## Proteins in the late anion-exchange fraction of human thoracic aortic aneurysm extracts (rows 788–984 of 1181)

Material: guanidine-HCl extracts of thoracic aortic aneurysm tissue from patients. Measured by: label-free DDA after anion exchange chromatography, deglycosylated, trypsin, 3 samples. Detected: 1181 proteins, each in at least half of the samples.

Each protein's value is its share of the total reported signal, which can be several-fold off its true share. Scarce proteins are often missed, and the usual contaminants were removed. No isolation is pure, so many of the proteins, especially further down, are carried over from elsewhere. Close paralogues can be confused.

EIF4G1, Eukaryotic translation initiation factor 4 gamma 1 [Q04637]: 12 ppm
CCN3, CCN family member 3 [P48745]: 12 ppm
PSMD12, 26S proteasome non-ATPase regulatory subunit 12 [O00232]: 12 ppm
GPX1, Glutathione peroxidase 1 [P07203]: 12 ppm
COPS2, COP9 signalosome complex subunit 2 [P61201]: 11 ppm
PRKAR1A, cAMP-dependent protein kinase type I-alpha regulatory subunit [P10644]: 11 ppm
GBE1, 1,4-alpha-glucan-branching enzyme [Q04446]: 11 ppm
SBDS, Ribosome maturation protein SBDS [Q9Y3A5]: 11 ppm, seen in 2 of 3
VDAC3, Non-selective voltage-gated ion channel VDAC3 [Q9Y277]: 11 ppm
FCGBP, IgGFc-binding protein [Q9Y6R7]: 11 ppm
GLOD4, Glyoxalase domain-containing protein 4 [Q9HC38]: 11 ppm
STK24, Serine/threonine-protein kinase 24 [Q9Y6E0]: 11 ppm
COL1A2, Collagen alpha-2(I) chain [P08123]: 11 ppm
RTCB, RNA-splicing ligase RtcB homolog [Q9Y3I0]: 11 ppm
S100A11, Protein S100-A11 [P31949]: 11 ppm
DDOST, Dolichyl-diphosphooligosaccharide--protein glycosyltransferase 48 kDa subunit [P39656]: 11 ppm
BAG3, BAG family molecular chaperone regulator 3 [O95817]: 11 ppm
GSR, Glutathione reductase, mitochondrial [P00390]: 10 ppm
RPS4X/RPS4Y1, Small ribosomal subunit protein eS4, X isoform [P62701]: 10 ppm
BDH2, Dehydrogenase/reductase SDR family member 6 [Q9BUT1]: 10 ppm, seen in 2 of 3
HAAO, 3-hydroxyanthranilate 3,4-dioxygenase [P46952]: 10 ppm
SEC23A, Protein transport protein Sec23A [Q15436]: 10 ppm
ALCAM, CD166 antigen [Q13740]: 10 ppm
PRPS1/PRPS2/PRPS1L1, Ribose-phosphate pyrophosphokinase 1 [P60891]: 10 ppm
HAGH, Hydroxyacylglutathione hydrolase, mitochondrial [Q16775]: 10 ppm
FN3KRP, Ketosamine-3-kinase [Q9HA64]: 10 ppm
GALM, Galactose mutarotase [Q96C23]: 10 ppm
ETF1, Eukaryotic peptide chain release factor subunit 1 [P62495]: 10 ppm
GOT2, Aspartate aminotransferase, mitochondrial [P00505]: 10 ppm
CPNE1, Copine-1 [Q99829]: 10 ppm
HNRNPA1/HNRNPA1L2, Heterogeneous nuclear ribonucleoprotein A1 [P09651]: 10 ppm
HNRNPUL2, Heterogeneous nuclear ribonucleoprotein U-like protein 2 [Q1KMD3]: 10 ppm
PA2G4, Proliferation-associated protein 2G4 [Q9UQ80]: 10 ppm
GNAS, Guanine nucleotide-binding protein G(s) subunit alpha isoforms XLas [Q5JWF2]: 9.9 ppm
SFPQ, Splicing factor, proline- and glutamine-rich [P23246]: 9.9 ppm, seen in 2 of 3
PPP1R12B, Protein phosphatase 1 regulatory subunit 12B [O60237]: 9.8 ppm
MGST3, Glutathione S-transferase 3, mitochondrial [O14880]: 9.8 ppm
HNRNPA0, Heterogeneous nuclear ribonucleoprotein A0 [Q13151]: 9.7 ppm
EIF2S3/EIF2S3B, Eukaryotic translation initiation factor 2 subunit 3 [P41091]: 9.7 ppm
ENDOD1, Endonuclease domain-containing 1 protein [O94919]: 9.7 ppm
TUBB4A, Tubulin beta-4A chain [P04350]: 9.7 ppm
GET3, ATPase GET3 [O43681]: 9.7 ppm
ANP32A, Acidic leucine-rich nuclear phosphoprotein 32 family member A [P39687]: 9.6 ppm
HNRNPM, Heterogeneous nuclear ribonucleoprotein M [P52272]: 9.6 ppm
RAP1GDS1, Rap1 GTPase-GDP dissociation stimulator 1 [P52306]: 9.6 ppm
HDLBP, Vigilin [Q00341]: 9.6 ppm
SSR4, Translocon-associated protein subunit delta [P51571]: 9.5 ppm
CAMK2G, Calcium/calmodulin-dependent protein kinase type II subunit gamma [Q13555]: 9.5 ppm
PPA1, Inorganic pyrophosphatase [Q15181]: 9.5 ppm
HNRNPD, Heterogeneous nuclear ribonucleoprotein D0 [Q14103]: 9.5 ppm, seen in 2 of 3
CTHRC1, Collagen triple helix repeat-containing protein 1 [Q96CG8]: 9.5 ppm
NUTF2, Nuclear transport factor 2 [P61970]: 9.5 ppm
KARS1, Lysine--tRNA ligase [Q15046]: 9.5 ppm
H1-4/H1-2/H1-3, Histone H1.4 [P10412]: 9.4 ppm, seen in 2 of 3
RAB5B, Ras-related protein Rab-5B [P61020]: 9.3 ppm
EIF1AX/EIF1AY, Eukaryotic translation initiation factor 1A, X-chromosomal [P47813]: 9.3 ppm
ATP6V1A, V-type proton ATPase catalytic subunit A [P38606]: 9.3 ppm
IAH1, Isoamyl acetate-hydrolyzing esterase 1 homolog [Q2TAA2]: 9.3 ppm
MGP, Matrix Gla protein [P08493]: 9.2 ppm
FKBP9, Peptidyl-prolyl cis-trans isomerase FKBP9 [O95302]: 9.2 ppm
TPT1, Translationally-controlled tumor protein [P13693]: 9.2 ppm, seen in 2 of 3
KPNA4, Importin subunit alpha-3 [O00629]: 9.2 ppm
ISLR, Immunoglobulin superfamily containing leucine-rich repeat protein [O14498]: 9.2 ppm
ADD3, Gamma-adducin [Q9UEY8]: 9.1 ppm
Q3C1V9, Putative uncharacterized protein ENSP00000334305: 9.1 ppm, seen in 2 of 3
ARCN1, Coatomer subunit delta [P48444]: 9.1 ppm
RAI14, Ankycorbin [Q9P0K7]: 9.1 ppm
SLPI, Antileukoproteinase [P03973]: 9.1 ppm
FUS, RNA-binding protein FUS [P35637]: 9 ppm, seen in 2 of 3
LTF, Lactotransferrin [P02788]: 9 ppm, seen in 2 of 3
PDHA1, Pyruvate dehydrogenase E1 component subunit alpha, somatic form, mitochondrial [P08559]: 8.9 ppm
NIT2, Omega-amidase NIT2 [Q9NQR4]: 8.9 ppm
GLS, Glutaminase kidney isoform, mitochondrial [O94925]: 8.8 ppm
BPGM, Bisphosphoglycerate mutase [P07738]: 8.8 ppm, seen in 2 of 3
CCDC80, Coiled-coil domain-containing protein 80 [Q76M96]: 8.6 ppm
ABI1, Abl interactor 1 [Q8IZP0]: 8.6 ppm, seen in 2 of 3
WASL, Actin nucleation-promoting factor WASL [O00401]: 8.6 ppm
RRBP1, Ribosome-binding protein 1 [Q9P2E9]: 8.6 ppm
SSH3, Protein phosphatase Slingshot homolog 3 [Q8TE77]: 8.6 ppm
DDB1, DNA damage-binding protein 1 [Q16531]: 8.5 ppm
LRRC17, Leucine-rich repeat-containing protein 17 [Q8N6Y2]: 8.4 ppm
LAP3, Cytosol aminopeptidase [P28838]: 8.4 ppm, seen in 2 of 3
COPS6, COP9 signalosome complex subunit 6 [Q7L5N1]: 8.4 ppm
CIRBP, Cold-inducible RNA-binding protein [Q14011]: 8.3 ppm, seen in 2 of 3
TXNDC17, Thioredoxin domain-containing protein 17 [Q9BRA2]: 8.3 ppm
GYG1, Glycogenin-1 [P46976]: 8.2 ppm
HSPD1, 60 kDa heat shock protein, mitochondrial [P10809]: 8.2 ppm
CNRIP1, CB1 cannabinoid receptor-interacting protein 1 [Q96F85]: 8.1 ppm, seen in 2 of 3
AKR1B1, Aldo-keto reductase family 1 member B1 [P15121]: 8.1 ppm
PACSIN3, Protein kinase C and casein kinase substrate in neurons protein 3 [Q9UKS6]: 8.1 ppm
HDGF, Hepatoma-derived growth factor [P51858]: 8.1 ppm
TMT1A, Thiol S-methyltransferase TMT1A [Q9H8H3]: 8 ppm
PTGIS, Prostacyclin synthase [Q16647]: 8 ppm
UNC45A, Protein unc-45 homolog A [Q9H3U1]: 7.9 ppm
C11orf54, Ester hydrolase C11orf54 [Q9H0W9]: 7.9 ppm, seen in 2 of 3
PSMC3, 26S proteasome regulatory subunit 6A [P17980]: 7.9 ppm
RPL3, Large ribosomal subunit protein uL3 [P39023]: 7.8 ppm
HINT1, Adenosine 5'-monophosphoramidase HINT1 [P49773]: 7.8 ppm, seen in 2 of 3
GNB4, Guanine nucleotide-binding protein subunit beta-4 [Q9HAV0]: 7.7 ppm
CFHR1, Complement factor H-related protein 1 [Q03591]: 7.7 ppm
ADPRS, ADP-ribosylhydrolase ARH3 [Q9NX46]: 7.7 ppm
PTGR1, Prostaglandin reductase 1 [Q14914]: 7.7 ppm
HDGFL3, Hepatoma-derived growth factor-related protein 3 [Q9Y3E1]: 7.6 ppm, seen in 2 of 3
ARF4, ADP-ribosylation factor 4 [P18085]: 7.6 ppm
IGFALS, Insulin-like growth factor-binding protein complex acid labile subunit [P35858]: 7.6 ppm
ELANE, Neutrophil elastase [P08246]: 7.6 ppm, seen in 2 of 3
AKAP12, A-kinase anchor protein 12 [Q02952]: 7.5 ppm
PODN, Podocan [Q7Z5L7]: 7.5 ppm
RPL5, Large ribosomal subunit protein uL18 [P46777]: 7.5 ppm, seen in 2 of 3
DDT/DDTL, D-dopachrome decarboxylase [P30046]: 7.5 ppm, seen in 2 of 3
MPRIP, Myosin phosphatase Rho-interacting protein [Q6WCQ1]: 7.5 ppm
IPO7, Importin-7 [O95373]: 7.4 ppm
NDRG2, Protein NDRG2 [Q9UN36]: 7.4 ppm
SEPTIN9, Septin-9 [Q9UHD8]: 7.4 ppm
SORT1, Sortilin [Q99523]: 7.4 ppm
TMOD1, Tropomodulin-1 [P28289]: 7.4 ppm
RPS10, Small ribosomal subunit protein eS10 [P46783]: 7.3 ppm
CPB2, Carboxypeptidase B2 [Q96IY4]: 7.2 ppm
PPFIBP1, Liprin-beta-1 [Q86W92]: 7.2 ppm
SPR, Sepiapterin reductase [P35270]: 7.2 ppm
CARTPT, Cocaine- and amphetamine-regulated transcript protein [Q16568]: 7.2 ppm
RPL6, Large ribosomal subunit protein eL6 [Q02878]: 7.2 ppm
RPS8, Small ribosomal subunit protein eS8 [P62241]: 7.2 ppm
STIP1, Stress-induced-phosphoprotein 1 [P31948]: 7.2 ppm, seen in 2 of 3
TMED7, Transmembrane emp24 domain-containing protein 7 [Q9Y3B3]: 7.1 ppm
TIMP2, Metalloproteinase inhibitor 2 [P16035]: 7.1 ppm, seen in 2 of 3
APOD, Apolipoprotein D [P05090]: 7.1 ppm, seen in 2 of 3
FERMT3, Fermitin family homolog 3 [Q86UX7]: 7.1 ppm, seen in 2 of 3
PSMB7, Proteasome subunit beta type-7 [Q99436]: 7 ppm
DPP3, Dipeptidyl peptidase 3 [Q9NY33]: 7 ppm
VASP, Vasodilator-stimulated phosphoprotein [P50552]: 7 ppm
ITIH3, Inter-alpha-trypsin inhibitor heavy chain H3 [Q06033]: 7 ppm
HNRNPF, Heterogeneous nuclear ribonucleoprotein F [P52597]: 7 ppm
EPRS1, Bifunctional glutamate/proline--tRNA ligase [P07814]: 7 ppm
CNP, 2',3'-cyclic-nucleotide 3'-phosphodiesterase [P09543]: 7 ppm
DNM2, Dynamin-2 [P50570]: 7 ppm
PPM1B, Protein phosphatase 1B [O75688]: 6.9 ppm
ACOT2/ACOT1, Acyl-coenzyme A thioesterase 2, mitochondrial [P49753]: 6.9 ppm, seen in 2 of 3
APEX1, DNA repair nuclease/redox regulator APEX1 [P27695]: 6.9 ppm
STRAP, Serine-threonine kinase receptor-associated protein [Q9Y3F4]: 6.9 ppm
TMEM43, Transmembrane protein 43 [Q9BTV4]: 6.9 ppm
RCN2, Reticulocalbin-2 [Q14257]: 6.8 ppm, seen in 2 of 3
GOLGA3, Golgin subfamily A member 3 [Q08378]: 6.8 ppm, seen in 2 of 3
ACO1, Cytoplasmic aconitate hydratase [P21399]: 6.8 ppm
AP2A2, AP-2 complex subunit alpha-2 [O94973]: 6.8 ppm
PSMB2, Proteasome subunit beta type-2 [P49721]: 6.8 ppm
RPS14, Small ribosomal subunit protein uS11 [P62263]: 6.7 ppm
FHL5, Four and a half LIM domains protein 5 [Q5TD97]: 6.7 ppm, seen in 2 of 3
QPCT, Glutaminyl-peptide cyclotransferase [Q16769]: 6.7 ppm
HNMT, Histamine N-methyltransferase [P50135]: 6.7 ppm
CMA1, Chymase [P23946]: 6.6 ppm, seen in 2 of 3
ACP1, Low molecular weight phosphotyrosine protein phosphatase [P24666]: 6.5 ppm
ACAT1, Acetyl-CoA acetyltransferase, mitochondrial [P24752]: 6.5 ppm, seen in 2 of 3
ANTXR1, Anthrax toxin receptor 1 [Q9H6X2]: 6.5 ppm, seen in 2 of 3
TOLLIP, Toll-interacting protein [Q9H0E2]: 6.5 ppm
IRAG1, Inositol 1,4,5-triphosphate receptor associated 1 [Q9Y6F6]: 6.5 ppm
RPS12, Small ribosomal subunit protein eS12 [P25398]: 6.4 ppm
PSMA1, Proteasome subunit alpha type-1 [P25786]: 6.3 ppm
ECHS1, Enoyl-CoA hydratase, mitochondrial [P30084]: 6.3 ppm
SGCD, Delta-sarcoglycan [Q92629]: 6.3 ppm, seen in 2 of 3
PSMC5, 26S proteasome regulatory subunit 8 [P62195]: 6.3 ppm
NARS1, Asparagine--tRNA ligase, cytoplasmic [O43776]: 6.3 ppm
CPE, Carboxypeptidase E [P16870]: 6.3 ppm
RPS17, Small ribosomal subunit protein eS17 [P08708]: 6.2 ppm
WARS1, Tryptophan--tRNA ligase, cytoplasmic [P23381]: 6.2 ppm
HMGB2, High mobility group protein B2 [P26583]: 6.1 ppm
GBP1/GBP3, Guanylate-binding protein 1 [P32455]: 6 ppm
FKBP10, Peptidyl-prolyl cis-trans isomerase FKBP10 [Q96AY3]: 6 ppm
CAPRIN1, Caprin-1 [Q14444]: 6 ppm, seen in 2 of 3
ERC1, ELKS/Rab6-interacting/CAST family member 1 [Q8IUD2]: 5.9 ppm, seen in 2 of 3
COL16A1, Collagen alpha-1(XVI) chain [Q07092]: 5.9 ppm
IGHV3-49, Immunoglobulin heavy variable 3-49 [A0A0A0MS15]: 5.8 ppm
RPN1, Dolichyl-diphosphooligosaccharide--protein glycosyltransferase subunit 1 [P04843]: 5.8 ppm, seen in 2 of 3
RPL18A, Large ribosomal subunit protein eL20 [Q02543]: 5.8 ppm, seen in 2 of 3
RAB14, Ras-related protein Rab-14 [P61106]: 5.8 ppm, seen in 2 of 3
ATP5MF, ATP synthase F(0) complex subunit f, mitochondrial [P56134]: 5.7 ppm
AGRN, Agrin [O00468]: 5.7 ppm
ADSS1, Adenylosuccinate synthetase isozyme 1 [Q8N142]: 5.7 ppm
TTC1, Tetratricopeptide repeat protein 1 [Q99614]: 5.7 ppm
PSMD4, 26S proteasome non-ATPase regulatory subunit 4 [P55036]: 5.7 ppm
PSMD11, 26S proteasome non-ATPase regulatory subunit 11 [O00231]: 5.6 ppm
TWF1, Twinfilin-1 [Q12792]: 5.6 ppm
ISYNA1, Inositol-3-phosphate synthase 1 [Q9NPH2]: 5.6 ppm, seen in 2 of 3
PSMB5, Proteasome subunit beta type-5 [P28074]: 5.6 ppm
NHLRC2, NHL repeat-containing protein 2 [Q8NBF2]: 5.5 ppm
DDX19A/DDX19B, ATP-dependent RNA helicase DDX19A [Q9NUU7]: 5.5 ppm, seen in 2 of 3
IGHV3-30-3/IGHV3-33, Immunoglobulin heavy variable 3-30-3 [P0DP02]: 5.5 ppm, seen in 2 of 3
RPS19, Small ribosomal subunit protein eS19 [P39019]: 5.5 ppm, seen in 2 of 3
ATP6V0D1, V-type proton ATPase subunit d 1 [P61421]: 5.4 ppm, seen in 2 of 3
IL34, Interleukin-34 [Q6ZMJ4]: 5.4 ppm, seen in 2 of 3
LIMCH1, LIM and calponin homology domains-containing protein 1 [Q9UPQ0]: 5.3 ppm
EIF3J, Eukaryotic translation initiation factor 3 subunit J [O75822]: 5.3 ppm
MRC2, C-type mannose receptor 2 [Q9UBG0]: 5.3 ppm
TRIM28, Transcription intermediary factor 1-beta [Q13263]: 5.3 ppm
SERBP1, SERPINE1 mRNA-binding protein 1 [Q8NC51]: 5.3 ppm, seen in 2 of 3
AARS1, Alanine--tRNA ligase, cytoplasmic [P49588]: 5.3 ppm
PREP, Prolyl endopeptidase [P48147]: 5.3 ppm, seen in 2 of 3